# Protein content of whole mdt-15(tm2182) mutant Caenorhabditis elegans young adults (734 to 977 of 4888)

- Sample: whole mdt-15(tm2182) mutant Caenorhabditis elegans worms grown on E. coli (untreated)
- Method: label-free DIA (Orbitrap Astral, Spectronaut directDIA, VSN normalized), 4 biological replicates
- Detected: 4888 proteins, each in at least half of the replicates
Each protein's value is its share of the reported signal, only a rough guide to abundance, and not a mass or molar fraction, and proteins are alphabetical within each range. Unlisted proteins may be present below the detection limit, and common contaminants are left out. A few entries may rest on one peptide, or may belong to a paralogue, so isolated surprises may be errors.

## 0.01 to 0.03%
- acbp-3 – Acyl-CoA-binding protein homolog 3 [Q20507]
- acdh-3 – Short/branched chain specific acyl-CoA dehydrogenase, mitochondrial [O44549]
- acdh-8 – medium-chain acyl-CoA dehydrogenase [Q21243]
- acly-2 – ATP-citrate synthase [P90731]
- acs-13 – Long-chain-fatty-acid--CoA ligase [V6CLI5]
- acs-14 – 4-coumarate--CoA ligase [Q19339]
- aipl-1 – Anaphase-promoting complex subunit 4-like WD40 domain-containing protein [O17939]
- ajm-1 – Apical junction molecule ajm-1 [A0A1C3NSL9]
- alh-3 – 10-formyltetrahydrofolate dehydrogenase [G5ECV9]
- alh-6 – Multifunctional fusion protein [G5EC31]
- alh-7 – Aldehyde dehydrogenase domain-containing protein [O02266]
- aly-1 – Chromatin target of PRMT1 protein C-terminal domain-containing protein [Q17561]
- aly-3 – Chromatin target of PRMT1 protein C-terminal domain-containing protein [Q21559]
- app-1 – Xaa-Pro aminopeptidase app-1 [O44750]
- aqp-7 – Aquaporin-9 [A0A6V7QYI0]
- arl-8 – ADP-ribosylation factor-like protein 8B [G5EDC6]
- asna-1 – ATPase asna-1 [P30632]
- asp-13 – Peptidase A1 domain-containing protein [Q22972]
- asp-6 – Aspartic protease 6 [O01530]
- atic-1 – Bifunctional purine biosynthesis protein ATIC [Q95QQ4]
- atln-1 – GB1/RHD3-type G domain-containing protein [Q9BMU4]
- atx-2 – Ataxin-2 homolog [G5ED29]
- azyx-1 – Alternative N-terminal open reading frame of ZYX-1 [A0A9J5HVW4]
- B0250.5 – Probable 3-hydroxyisobutyrate dehydrogenase, mitochondrial [Q9XTI0]
- B0379.1 – Uncharacterized protein [Q9XU45]
- C05D11.1 – Uncharacterized protein C05D11.1 [P48053]
- C07A12.7 – TOM1-like protein 2 [Q95QX5]
- C10C5.4 – N-acyl-aliphatic-L-amino acid amidohydrolase [Q17899]
- C14B9.2 – Probable protein disulfide-isomerase A4 [P34329]
- C24A3.2 – Neuropeptide-like peptide 36 [H2KYZ3]
- C28H8.3 – Uncharacterized helicase C28H8.3 [Q09475]
- cbl-1 – cystathionine gamma-lyase [O02215]
- cbs-1 – Cystathionine beta-synthase cbs-1 [G5EFH8]
- cct-6 – T-complex protein 1 subunit zeta [P46550]
- cdc-37 – Probable Hsp90 co-chaperone cdc37 [O02108]
- CELE_E04F6.8 – Cuticle protein [Q19063]
- CELE_F20G2.2 – DeHydrogenases, Short chain [Q93545]
- CELE_F25H2.4 – MPN domain-containing protein [Q93568]
- CELE_F32A11.1 – Mitochondrial import inner membrane translocase subunit Tim21 [O62198]
- CELE_F36A2.7 – Cytochrome c oxidase subunit 4 [P90860]
- CELE_F40A3.6 – Uncharacterized protein [O16266]
- CELE_F42C5.9 – PH domain-containing protein [Q20329]
- CELE_F44E5.1 – ATP synthase subunit e, mitochondrial [Q9XU97]
- CELE_F44E7.4 – Insulin-degrading enzyme [O16249]
- CELE_K07A3.3 – ATP-dependent Clp protease ATP-binding subunit clpX-like, mitochondrial [Q65XY4]
- CELE_R04F11.2 – ATP synthase subunit e, mitochondrial [Q21732]
- CELE_R13H4.2 – Uncharacterized protein [A5Z2W3]
- CELE_R31.2 – ANK_REP_REGION domain-containing protein [Q22015]
- CELE_T13F3.6 – DUF19 domain-containing protein [O18089]
- CELE_T19D12.4 – VWFA domain-containing protein [O76836]
- CELE_T24H7.2 – Hypoxia up-regulated protein 1 [Q22758]
- CELE_W09C5.1 – Ribosome biogenesis protein NSA2 homolog [G5EFH0]
- CELE_Y105C5B.5 – DUF4440 domain-containing protein [Q9U315]
- CELE_Y37H2A.14 – Transmembrane protein [A5PEY0]
- CELE_Y42H9AR.1 – PDZ GRASP-type domain-containing protein [Q9N3Y1]
- CELE_Y48G10A.1 – S-formylglutathione hydrolase [G5EF86]
- CELE_Y62H9A.3 – Candidate secreted effector protein [Q9XWT5]
- CELE_Y69E1A.5 – Phosphatidylethanolamine-binding protein [Q9XW37]
- CELE_Y71H2AM.11 – Peptidase M20 dimerisation domain-containing protein [Q9BL46]
- CELE_ZK813.1 – FIP (Fungus-Induced Protein) Related [Q23606]
- CELE_ZK856.7 – Secreted protein [Q23642]
- cey-1 – CSD domain-containing protein [O62213]
- chdp-1 – Calponin homology domain-containing protein [P91027]
- clu-1 – Clustered mitochondria protein homolog [P34466]
- copa-1 – Coatomer subunit alpha [Q9N4H7]
- copb-1 – Coatomer subunit beta [Q9TYL9]
- cope-1 – Coatomer subunit epsilon [O62246]
- cpn-4 – Calponin-homology (CH) domain-containing protein [O44727]
- cpr-9 – Peptidase C1A papain C-terminal domain-containing protein [Q20950]
- cpz-1 – Cathepsin Z-1 [G5EGP8]
- cyn-1 – Peptidyl-prolyl cis-trans isomerase 1 [P52009]
- cyn-3 – Peptidyl-prolyl cis-trans isomerase 3 [P52011]
- ddo-3 – D-aspartate oxidase 3 [O01739]
- deb-1 – Vinculin [P19826]
- did-2 – Charged multivesicular body protein 1b [Q9TXI3]
- dlc-1 – Dynein light chain 1, cytoplasmic [Q22799]
- dnc-2 – Probable dynactin subunit 2 [Q09248]
- dpt-1 – Dipeptidyl peptidase 3 [G5ECW7]
- dpy-18 – Prolyl 4-hydroxylase subunit alpha-1 [Q10576]
- dyn-1 – Dynamin [P39055]
- eif-2alpha – Eukaryotic translation initiation factor 2 subunit 1 [Q9BKU3]
- eif-3.H – Eukaryotic translation initiation factor 3 subunit H [O01974]
- eps-8 – SH3 domain-containing protein [A0A4V6M3U0]
- erp-44.1 – Thioredoxin domain-containing protein [Q304D5]
- F09E5.3 – Putative deoxyribose-phosphate aldolase [Q19264]
- F13E6.1 – Uncharacterized protein F13E6.1 [P55326]
- F15G9.1 – Uncharacterized protein F15G9.1 [Q10033]
- F26H9.5 – Probable phosphoserine aminotransferase [P91856]
- F33H2.3 – Acidic leucine-rich nuclear phosphoprotein 32-related protein 1 [O62220]
- F37A4.4 – Ankyrin repeat-containing protein F37A4.4 [P41882]
- F37F2.2 – Probable signal recognition particle 19 kDa protein [O61749]
- F37H8.5 – GILT-like protein F37H8.5 [O17861]
- F38B2.4 – Adenylate kinase isoenzyme 1 [Q20140]
- F52B11.2 – Probable phosphomannomutase [Q9XUE6]
- F54D5.7 – Probable glutaryl-CoA dehydrogenase, mitochondrial [Q20772]
- famh-136 – FAM161 homolog famh-136 [P30629]
- fars-3 – Phenylalanine--tRNA ligase beta subunit [Q19713]
- fasn-1 – Fatty acid synthase [P91871]
- fip-5 – Fungus-Induced Protein [Q20276]
- fln-2 – Calponin-homology (CH) domain-containing protein [D0VWL6]
- frm-1 – Moesin/ezrin/radixin homolog 1 [G5EEG8]
- gale-1 – UDP-glucose 4-epimerase [Q564Q1]
- gas-1 – Probable NADH dehydrogenase [ubiquinone] iron-sulfur protein 2, mitochondrial [Q93873]
- gcy-23 – Receptor-type guanylate cyclase gcy-23 [G5EEE9]
- gfm-1 – Elongation factor G, mitochondrial [Q9XV52]
- gldc-1 – Glycine cleavage system P protein [Q21962]
- goa-1 – Guanine nucleotide-binding protein G(o) subunit alpha [P51875]
- gpdh-3 – Probable glycerol-3-phosphate dehydrogenase, mitochondrial [P90795]
- grd-5 – Ground-like domain-containing protein [O16462]
- gst-26 – Glutathione S-Transferase [Q9NAB4]
- gst-39 – Glutathione S-Transferase [Q9NAB0]
- gsy-1 – Glycogen [starch] synthase [Q9U2D9]
- gyf-1 – GYF domain-containing protein gyf-1 [Q09237]
- hach-1 – 3-hydroxyisobutyryl-CoA hydrolase, mitochondrial [Q19278]
- haly-1 – Histidine ammonia-lyase [Q20502]
- har-1 – Hemiasterlin resistant protein 1 [Q09254]
- hmg-11 – HMG [G5EEL9]
- hmg-12 – High mobility group protein hmg-12 [G5EDQ2]
- hphd-1 – Hydroxyacid-oxoacid transhydrogenase, mitochondrial [Q9U2M4]
- hpo-19 – NADH-cytochrome b5 reductase [O16521]
- hsp-16.1 – Heat shock protein Hsp-16.1/Hsp-16.11 [P34696]
- idh-2 – Isocitrate dehydrogenase [O17643]
- idhb-1 – Probable isocitrate dehydrogenase [NAD] subunit beta, mitochondrial [Q93353]
- ifd-2 – Intermediate filament protein ifd-2 [Q19782]
- iff-1 – Eukaryotic translation initiation factor 5A-1 [P34563]
- iffb-1 – Eukaryotic translation initiation factor 5B [G5EGT7]
- ifg-1 – MIF4G domain-containing protein [A0A486WX07]
- ins-18 – Ceinsulin-1 [G5ECC6]
- kin-10 – Casein kinase II subunit beta [P28548]
- kin-2 – cAMP-dependent protein kinase regulatory subunit [P30625]
- klc-2 – Kinesin light chain [P46822]
- lars-1 – Leucine--tRNA ligase [Q09996]
- lbp-3 – Fatty acid-binding protein homolog 3 [Q20222]
- lbp-9 – Fatty acid-binding protein homolog 9 [Q965W1]
- let-721 – Electron transfer flavoprotein-ubiquinone oxidoreductase, mitochondrial [Q11190]
- let-92 – Serine/threonine-protein phosphatase 2A catalytic subunit [G5EGK8]
- lgmn-1 – legumain [G5EBF4]
- lro-1 – Lysosome-Related Organelle protein [Q23179]
- lsm-3 – U6 snRNA-associated Sm-like protein LSm3 [Q9U1W8]
- math-33 – Ubiquitin carboxyl-terminal hydrolase 7 [Q7JKC3]
- mcm-3 – DNA replication licensing factor MCM3 [Q9XVR7]
- mcm-7 – DNA replication licensing factor MCM7 [O16297]
- men-1 – Malic enzyme [Q9U296]
- mmcm-1 – Probable methylmalonyl-CoA mutase, mitochondrial [Q23381]
- mpst-3 – Rhodanese domain-containing protein [H9G340]
- mrps-28 – Mitochondrial Ribosomal Protein, Small [Q9XWP0]
- msp-3 – Major sperm protein 3 [Q19832]
- msra-1 – peptide-methionine (S)-S-oxide reductase [O02089]
- mtm-10 – Myotubularin phosphatase domain-containing protein [V6CJW9]
- mtss-1 – Single-stranded DNA-binding protein, mitochondrial [P34496]
- ncs-2 – Neuronal calcium sensor 2 [P36609]
- ndua-1 – NADH dehydrogenase [ubiquinone] 1 alpha subcomplex subunit 1 [Q9U3H4]
- ndub-6 – NADH dehydrogenase [ubiquinone] 1 beta subcomplex subunit 6 [Q23597]
- nduf-5 – NADH dehydrogenase [ubiquinone] iron-sulfur protein 5 [Q9N3D9]
- nduf-7 – Probable NADH dehydrogenase [ubiquinone] iron-sulfur protein 7, mitochondrial [Q94360]
- nlp-31/nlp-29/nlp-28 – Neuropeptide-like protein 31 [O44662]
- nog-1 – Nucleolar GTP-binding protein 1 [O44411]
- npp-21 – TPR_MLP1_2 domain-containing protein [A0A486WX27]
- npp-9 – Nuclear Pore complex Protein [Q86G90]
- nra-4 – Nicotinic receptor-associated protein 4 [H2KYE0]
- nst-1 – Guanine nucleotide-binding protein-like 3 homolog [Q21086]
- nsun-1 – 26S rRNA (cytosine-C(5))-methyltransferase nsun-1 [Q9TYV5]
- nsun-2 – tRNA (cytosine(34)-C(5))-methyltransferase [Q9BL15]
- nuo-1 – NADH dehydrogenase [ubiquinone] flavoprotein 1, mitochondrial [Q17880]
- ogdh-2 – Probable 2-oxoadipate dehydrogenase complex component E1 homolog [Q23629]
- oxy-5 – Uncharacterized protein [A7DT45]
- pah-1 – Phenylalanine-4-hydroxylase [P90925]
- pas-2 – Proteasome subunit alpha type-2 [Q27488]
- pat-10 – EF-hand domain-containing protein [G5EF37]
- pat-6 – Paralyzed arrest at two-fold protein 6 [O16785]
- pbs-6 – Proteasome subunit beta type-1 [P34286]
- perm-2 – Secreted protein [O44145]
- pfd-6 – Probable prefoldin subunit 6 [P52554]
- pfn-2 – Profilin-2 [Q20025]
- pfn-3 – Profilin-3 [Q21193]
- pinn-1 – Peptidyl-prolyl cis-trans isomerase [Q9N492]
- pms-2 – Mismatch repair endonuclease PMS2 [G5EFG5]
- pod-1 – Coronin-7 [K8ESK9]
- ppm-1.G – Protein phosphatase ppm-1.G [P49595]
- ppm-2 – Probable protein phosphatase 2C T23F11.1 [P49596]
- ppw-1 – Piwi domain-containing protein [Q86NJ8]
- prdx-6 – Thioredoxin domain-containing protein [Q8MXT1]
- prx-14 – Peroxisomal membrane protein PEX14 [Q93930]
- pud-2.1 – Up-regulated in Daf-2 domain-containing protein [G5EBF3]
- R151.8A – R151.8A protein [G5EG26]
- rab-1 – RAB family [Q9UAQ6]
- rab-7 – Ras-related protein Rab-7a [Q23146]
- ran-4 – Probable nuclear transport factor 2 [Q21735]
- ret-1 – Reticulon-like protein [G5EDI2]
- rnr-1 – Ribonucleoside-diphosphate reductase large subunit [Q03604]
- rpn-2 – 26S proteasome non-ATPase regulatory subunit 1 [Q18115]
- rpn-5 – PCI domain-containing protein [Q19324]
- rpn-7 – 26S proteasome non-ATPase regulatory subunit 6 [Q20585]
- rpn-9 – 26S proteasome non-ATPase regulatory subunit 13 [Q22253]
- rpt-4 – Probable 26S proteasome regulatory subunit 10B [O17071]
- rsl-24D1 – Probable ribosome biogenesis protein RLP24 [Q17606]
- ruvb-2 – RuvB-like 2 [Q9GZH2]
- sar-1 – Small COPII coat GTPase SAR1 [Q23445]
- sds-22 – Protein phosphatase 1 regulatory subunit SDS22 homolog [P45969]
- sdz-16 – F-box domain-containing protein [O45427]
- sec-61.G – Protein transport protein Sec61 subunit gamma [Q19967]
- snap-1 – Alpha-soluble NSF attachment protein [Q18921]
- snap-29 – Soluble NSF attachment protein 29 [P83351]
- snr-6 – Probable small nuclear ribonucleoprotein E [Q9XTU6]
- snx-3 – PX domain-containing protein [Q9XW41]
- spg-7 – AFG3-like protein spg-7 [Q9N3T5]
- spp-14 – Saposin B-type domain-containing protein [Q2XN18]
- srp-2 – Serpin domain-containing protein [O17365]
- srpa-68 – Signal recognition particle subunit SRP68 [Q20822]
- sup-36 – SUPpressor [Q94207]
- sup-46 – RRM domain-containing protein [Q9XVS2]
- swsn-3 – HMG box domain-containing protein [Q9BL39]
- T03F6.3 – Glucosamine-6-phosphate deaminase [Q9XVJ2]
- tax-6 – Serine/threonine-protein phosphatase 2B catalytic subunit [Q0G819]
- tbca-1 – Tubulin-specific chaperone A [Q95XR1]
- tln-1 – FERM domain-containing protein [G5EGK1]
- tnc-2 – Troponin C, isoform 2 [Q09665]
- tni-3 – Troponin I 3 [Q9XUN9]
- tnt-3 – TropoNin T [A0A4V6M4Y3]
- top-2 – DNA topoisomerase 2 top-2 [Q23670]
- trap-2 – Translocon-associated protein subunit beta [Q22169]
- trap-4 – Translocon-associated protein subunit delta [Q9U238]
- ttr-2 – Transthyretin-like protein 2 [P34500]
- ttr-48 – Transthyretin-like family protein [Q23378]
- ttr-59 – Transthyretin-like family protein [H2KYJ2]
- ubc-18 – Ubiquitin-conjugating enzyme E2 ubc-18 [Q21633]
- ubxn-1 – UBX domain-containing protein 1 [Q9TXH9]
- ucr-2.3 – Peptidase M16 N-terminal domain-containing protein [Q9TZ33]
- ule-2 – Uterine Lumin Expressed/locailized [Q067X2]
- unc-108 – Ras-related protein Rab-2 [A0A2C9C2Y0]
- unc-89 – Muscle M-line assembly protein unc-89 [O01761]
- usp-14 – Ubiquitin carboxyl-terminal hydrolase 14 [Q17361]
- usp-5 – Ubiquitin carboxyl-terminal hydrolase [A0A8D9I6U5]
- vbh-1 – RNA helicase [Q65XX1]
- vpr-1 – Major sperm protein [O44782]
- vps-32.1 – Charged multivesicular body protein 4b [Q18886]
- W03F9.1 – Zinc finger protein ZPR1 homolog [O16999]
- wago-1 – Argonaute protein wago-1 [Q21770]
- Y43F8C.13 – Nucleoside hydrolase [Q9XWN7]
- Y51H4A.7 – Probable urocanate hydratase [Q9NAE2]
- Y54F10AM.8 – Putative phospholipase B-like 3 [Q9BL07]
- Y57G11C.3 – Putative 6-phosphogluconolactonase [O18229]
- ZC262.2 – Uncharacterized protein ZC262.2 [P34594]
- ZC373.5 – Probable methylthioribulose-1-phosphate dehydratase [Q23261]